ADAMTS7 A disintegrin and metalloproteinase with thrombospondin motifs 7, Homo sapiens

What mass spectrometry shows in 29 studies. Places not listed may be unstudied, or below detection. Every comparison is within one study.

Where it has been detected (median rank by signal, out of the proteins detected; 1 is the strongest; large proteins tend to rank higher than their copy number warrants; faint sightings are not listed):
  lentoid bodies  no. 2400 of 8700 (1 study)
  midbrain organoids  no. 2900 of 6300 (1 study)
  iPSC-derived cardioids  no. 2600 of 4600 (1 study)
  endothelial colony forming cells  no. 3700 of 8300 (1 study)
  SUM159PT cells  no. 3100 of 5500 (1 study)
  THP-1 macrophages  no. 3400 of 5500 (1 study)
  blood outgrowth endothelial cells  no. 4200 of 8300 (1 study)
  hESC-derived organoids  no. 3900 of 7200 (1 study)
  liver endothelial cells  no. 4500 of 8400 (1 study)
  cardiac endothelial cells  no. 4600 of 8400 (1 study)
  lung endothelial cells  no. 4700 of 8500 (1 study)
  ovarian tumor  no. 4600 of 7300 (1 study)
  iPSC-derived cardiomyocytes  no. 5700 of 11000 (1 study)
  HUVEC  no. 5000 of 8500 (1 study)
  embryoid bodies  no. 5400 of 9500 (1 study)
  brain endothelial cells  no. 5200 of 8500 (1 study)
  kidney endothelial cells  no. 5300 of 8500 (1 study)
  induced pluripotent stem cells  no. 5100 of 8000 (3 studies, 4000 to 5700)
  aortic endothelial cells  no. 5400 of 8600 (1 study)

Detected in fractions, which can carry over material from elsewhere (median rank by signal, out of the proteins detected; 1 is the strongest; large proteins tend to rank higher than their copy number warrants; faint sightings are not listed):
  stem cells from human exfoliated deciduous teeth, culture medium  no. 300 of 2100 (1 study)
  iPSC-derived cardiomyocytes, culture medium  no. 320 of 1500 (1 study)
  myotubes, culture medium  no. 670 of 2500 (1 study)
  ASC52telo cells, extracellular vesicles  no. 850 of 3700 (1 study)

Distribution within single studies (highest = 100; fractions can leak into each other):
  cancer-associated fibroblasts culture medium 100, lung cancer cell lines culture medium 36, pancreatic cancer cell lines culture medium 32, colorectal cancer cell lines culture medium 31

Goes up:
  human ASC/TERT1 adipose-derived mesenchymal stem cells carrying an empty vector | osteogenic induction for 14 days vs growth medium (day 0), mock control cells | quantified only in mock day 14 (n=3)
  human Ff-I01 iPSCs differentiated into hepatocyte-like cells in 2D culture | day 9 of differentiation vs day 0 iPSCs | 1.9× (n=3)
  human Ff-I01 iPSCs differentiated into hepatocyte-like cells in 2D culture | day 11 of differentiation vs day 0 iPSCs | 2× (n=3)
  culture medium of human kidney PDGFRβ+ mesenchymal cells | TGF-β1 (48 h) vs untreated | 1.8× (n=3)
  culture medium of human kidney PDGFRβ+ mesenchymal cells | TGF-β1 (72 h) vs untreated | 2.1× (n=3)
  culture medium of human kidney PDGFRβ+ mesenchymal cells | TGF-β1 (96 h) vs untreated | 2.1× (n=3)
  conditioned medium of human LX-2 hepatic stellate cell line | TGF-β1 vs untreated | 1.6× (n=4)
  conditioned medium of immortalized Duchenne muscular dystrophy human myotubes | TGFb1 (20 ng/ml, 5 h) vs untreated, both with control siRNA | 5.2× (n=3)
  conditioned medium of immortalized Duchenne muscular dystrophy human myotubes | TGFb1 (20 ng/ml, 5 h) vs untreated, both with SETDB1 knockdown | 3.2× (n=3)
  human umbilical vein endothelial cells (HUVEC) cultured under flow or static conditions | laminar shear stress vs static | 1.7× (n=4)

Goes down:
  conditioned medium of human adipocytes differentiated in culture from adipose-derived stem cells | HSL siRNA knockdown vs control GFP siRNA | 1.7× (n=8)
  extracellular vesicles released by primary human brain microvascular endothelial cells grown in culture | 50 µM morphine (24 h) vs untreated | 2.6× (n=3)
  induced hepatocytes differentiated from human iPSCs in culture vs human induced pluripotent stem cells | induced hepatocytes vs iPSCs, both control | quantified only in iPSC control (n=5)
  human induced pluripotent stem cells 201B7 vs human dermal fibroblasts HDF1388 in culture | iPSC 201B7 vs parental dermal fibroblasts | 1.6× (n=3)
  human KOLF2.1J iPSCs differentiated into neurons in culture | day 10 of neuronal differentiation vs undifferentiated iPSCs | 2.2× (n=5)
  human KOLF2.1J iPSCs differentiated into neurons in culture | day 14 of neuronal differentiation vs undifferentiated iPSCs | 2.5× (n=5)
  human KOLF2.1J iPSCs differentiated into neurons in culture | day 21 of neuronal differentiation vs undifferentiated iPSCs | 2.9× (n=5)
  human KOLF2.1J iPSCs differentiated into neurons in culture | day 28 of neuronal differentiation vs undifferentiated iPSCs | 4.5× (n=5)
  human induced pluripotent stem cell-derived retinal pigment epithelium monolayers | 12 h after enzymatic dissociation vs undissociated monolayer | 2.1× (n=3)
  human induced pluripotent stem cell-derived retinal pigment epithelium monolayers | 48 h after enzymatic dissociation vs undissociated monolayer | 1.6× (n=3)

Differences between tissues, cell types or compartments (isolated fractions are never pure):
  Homo sapiens culture medium | CAF secretome vs colorectal cancer cell secretome | 2.6× higher (n=9)
  Homo sapiens cardiac progenitor cells extracellular vesicles | P1 subpopulation vs unfractionated bulk sEVs | quantified only in Bulk sEVs (n=4)
  small extracellular vesicles from human cardiac progenitor cell cultures, SEC-separated | P1 vs P2 subpopulation | quantified only in P2 middle (n=4)